## SUM1, Suppressor of mar1-1 protein, Saccharomyces cerevisiae [P46676]

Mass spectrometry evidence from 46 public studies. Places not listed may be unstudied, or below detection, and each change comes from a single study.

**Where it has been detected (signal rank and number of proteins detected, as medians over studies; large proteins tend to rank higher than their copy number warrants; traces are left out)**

* colonies  #1400 of 2500 (1 study)
* cultured cells  #2000 of 3700 (38 studies, middle half 1500 to 2300)

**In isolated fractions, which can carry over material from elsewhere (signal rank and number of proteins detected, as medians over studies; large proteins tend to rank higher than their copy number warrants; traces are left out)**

* cultured cells, chromatin  #260 of 4300 (2 studies, 170 to 360)
* cultured cells, nucleus  #1000 of 3400 (1 study)

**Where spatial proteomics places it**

* nucleus  yeast cells

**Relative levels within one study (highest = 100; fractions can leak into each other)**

* fractions of cultured cells: 30 kDa filter retentate 100, 50 kDa filter retentate 70, 100 kDa filter retentate 39

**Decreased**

* wild-type Saccharomyces cerevisiae cells grown in SCD medium | rpn4 deletion vs wild type, both untreated | 1.5× (n=4)
* chromatin fraction of alpha-factor G1-arrested Saccharomyces cerevisiae cells | Zeocin vs untreated, in wild-type cells | 2.8× (n=3)

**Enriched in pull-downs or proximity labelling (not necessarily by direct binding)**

* affinity purifications of Sgo1-6His-3Flag from Saccharomyces cerevisiae cells arrested in benomyl vs affinity purifications from Saccharomyces cerevisiae cells arrested in benomyl | Sgo1-6His-3Flag pull-down vs untagged control | quantified only in wild-type Sgo1 (n=3)

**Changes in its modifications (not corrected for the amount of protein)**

* S20 phosphorylation (P46676): Saccharomyces cerevisiae BY4741 cells | starvation vs exponential growth | 5× lower (n=2)
* S378 phosphorylation (P46676): Saccharomyces cerevisiae BY4741 cells | starvation vs exponential growth | quantified only in Exponential (n=2)
* S379 phosphorylation (P46676): Saccharomyces cerevisiae cells grown in SD medium | 8 days of starvation vs exponential growth, both untreated | 3.6× lower (n=3)
* S614 phosphorylation (P46676): Saccharomyces cerevisiae wild-type cells grown in synthetic dextrose complete medium | nitrogen starvation vs exponential growth, wild type | 1.6× lower (n=6)
* S616 phosphorylation (P46676): Saccharomyces cerevisiae wild-type cells grown in synthetic dextrose complete medium | nitrogen starvation vs exponential growth, wild type | 1.6× lower (n=6)
* S616 phosphorylation (P46676): Saccharomyces cerevisiae BY4741 cells | starvation vs exponential growth | quantified only in Exponential (n=2)
* S621 phosphorylation (P46676): Saccharomyces cerevisiae cells grown in SD medium | 8 days of starvation vs exponential growth, both untreated | quantified only in day 8 untreated (n=3)
* S623 phosphorylation (P46676): Saccharomyces cerevisiae cells grown in SD medium | 8 days of starvation vs exponential growth, both untreated | 6.5× lower (n=3)
* S738 phosphorylation (P46676): Saccharomyces cerevisiae cells grown in SD medium | 8 days of starvation vs exponential growth, both untreated | quantified only in exponential untreated (n=3)
* T313 phosphorylation (P46676): Saccharomyces cerevisiae cells grown in synthetic dextrose complete medium | rapamycin for 1 h vs untreated, in npr1 deletion cells | 2.2× higher (n=3)
* T397 phosphorylation (P46676): Saccharomyces cerevisiae wild-type cells grown in synthetic dextrose complete medium | nitrogen starvation vs exponential growth, wild type | 1.8× lower (n=6)
* T697 phosphorylation (P46676): Saccharomyces cerevisiae cells grown in SD medium | heat shock vs exponential growth, both untreated | quantified only in heat shock untreated (n=3)
* T697 phosphorylation (P46676): Saccharomyces cerevisiae BY4741 cells | starvation vs exponential growth | 3.9× higher (n=2)
* T817 phosphorylation (P46676): Saccharomyces cerevisiae wild-type cells grown in synthetic dextrose complete medium | nitrogen starvation vs exponential growth, wild type | 1.5× higher (n=6)
* T817 phosphorylation (P46676): Saccharomyces cerevisiae BY4741 cells | starvation vs exponential growth | 5.4× higher (n=2)